Ankyrin and armadillo repeat-containing protein (ANKAR) in Homo sapiens

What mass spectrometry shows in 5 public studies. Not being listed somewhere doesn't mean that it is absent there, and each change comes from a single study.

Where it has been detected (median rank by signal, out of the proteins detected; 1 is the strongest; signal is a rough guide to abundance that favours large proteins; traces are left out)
• sperm; #2500 of 6800 (2 studies, 2200 to 2800)

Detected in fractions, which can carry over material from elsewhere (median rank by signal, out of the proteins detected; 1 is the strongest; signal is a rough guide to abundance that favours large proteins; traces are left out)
• MDA-MB-231 cells, mitochondria; #390 of 2100 (1 study)
• T47D cells, mitochondria; #610 of 2100 (1 study)

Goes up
• normal human epidermal keratinocytes cultured from neonatal foreskin | Q-VD-OPh vs DMSO vehicle | quantified only in Q-VD-OPh (n=3)
• human KOLF2.1J iPSCs differentiated into neurons in culture | day 10 of neuronal differentiation vs undifferentiated iPSCs | 1.6× (n=5)

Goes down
• human KOLF2.1J iPSCs differentiated into neurons in culture | day 28 of neuronal differentiation vs undifferentiated iPSCs | 3× (n=5)